== CDC39 (General negative regulator of transcription subunit 1), Saccharomyces cerevisiae [P25655] ==

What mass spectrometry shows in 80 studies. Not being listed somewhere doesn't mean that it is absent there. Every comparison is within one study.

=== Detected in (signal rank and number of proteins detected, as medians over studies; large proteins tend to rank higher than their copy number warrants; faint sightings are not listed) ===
- cultured cells	no. 900 of 3300 (69 studies, middle half 610 to 1200)
- meiotic cells	no. 800 of 2600 (1 study)
- colonies	no. 1400 of 2500 (1 study)

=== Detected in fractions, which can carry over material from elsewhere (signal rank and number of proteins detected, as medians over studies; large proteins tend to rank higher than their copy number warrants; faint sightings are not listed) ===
- cultured cells, crude membranes	no. 45 of 3500 (1 study)
- cultured cells, carbonate-washed membranes	no. 60 of 2900 (1 study)
- cultured cells, ribosomes	no. 100 of 1900 (1 study)
- cultured cells, ER membranes, Elo3 immunoisolation	no. 150 of 2100 (1 study)
- cultured cells, ER membranes, Rtn1 immunoisolation	no. 240 of 1600 (1 study)
- cultured cells, chromatin	no. 480 of 4300 (2 studies, 260 to 690)
- cultured cells, insoluble fraction	no. 500 of 3000 (2 studies, 320 to 690)
- cultured cells, nucleus	no. 640 of 3400 (1 study)
- cultured cells, 24,000 g pellet	no. 650 of 3400 (1 study)
- cultured cells, 78,000 g pellet	no. 610 of 2800 (1 study)
- cultured cells, 12,000 g pellet	no. 740 of 3600 (1 study)
- cultured cells, 6,000 g pellet	no. 940 of 4000 (1 study)

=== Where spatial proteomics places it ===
- cytosol	yeast cells

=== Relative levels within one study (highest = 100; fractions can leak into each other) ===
- fractions of cultured cells: crude membranes 100, carbonate-washed membranes 91, ER membranes, Rtn1 immunoisolation 80, whole 44
- fractions of cultured cells: 12,000 g pellet 100, 24,000 g pellet 96, 6,000 g pellet 95, 78,000 g pellet 88, down to cytosol 37

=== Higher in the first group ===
- 0.45 mM H2O2 (15 min) vs untreated, monosome fraction [sucrose gradient fractions of formaldehyde-crosslinked cytoplasmic extracts from Saccharomyces cerevisiae BY4741 cells]: 2x (n=4)

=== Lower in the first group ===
- 46 °C for 10 min vs 25 °C [soluble fraction of Saccharomyces cerevisiae cultures]: 12x (n=3)
- desiccated and rehydrated soluble fraction vs total lysate [clarified lysate of Saccharomyces cerevisiae BY4742 cells from log-phase culture]: 1.7x (n=3)

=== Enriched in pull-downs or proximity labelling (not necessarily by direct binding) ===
- UV-crosslinked photoreactive cholesterol pull-down vs non-crosslinked control [cytosol fraction of Saccharomyces cerevisiae enriched for sterol-binding proteins, captured with photoreactive clickable cholesterol]: 3.9x (n=4)
- Dhh1-TAP pull-down vs total extract [TAP-tag purifications from Saccharomyces cerevisiae cells vs total protein extract of Saccharomyces cerevisiae cells]: 21x (n=3)
- Mcm4-GFP pull-down vs untagged control, both untreated [GFP-trap pull-downs from Saccharomyces cerevisiae W303 cells]: 4.7x (n=4)
- Mcm4-GFP pull-down vs untagged control, both with MMS [GFP-trap pull-downs from Saccharomyces cerevisiae W303 cells]: 4.9x (n=3)
- V5-Pdr3 pull-down vs untagged control, both under import stress [anti-V5 pull-downs of V5-Pdr3 from W303 yeast cells vs anti-V5 pull-downs from W303 yeast cells (no V5 tag control)]: 5.7x (n=2)

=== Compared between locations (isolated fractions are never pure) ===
- Elo3-isolated ER membranes vs whole cell lysate [Saccharomyces cerevisiae cells expressing Elo3 bait grown in SCD complete medium]: 2.9x higher (n=3)
- Rtn1-isolated ER membranes vs whole cell lysate [Saccharomyces cerevisiae cells expressing Rtn1 bait grown in SCD complete medium]: 3x higher (n=3)

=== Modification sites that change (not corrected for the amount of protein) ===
- S2094 phosphorylation (P25655): 8 days of starvation vs exponential growth, both untreated [Saccharomyces cerevisiae cells grown in SD medium]: quantified only in day 8 untreated (n=3)
- S755 phosphorylation (P25655): 8 days of starvation vs exponential growth, both untreated [Saccharomyces cerevisiae cells grown in SD medium]: 9.1x higher (n=3)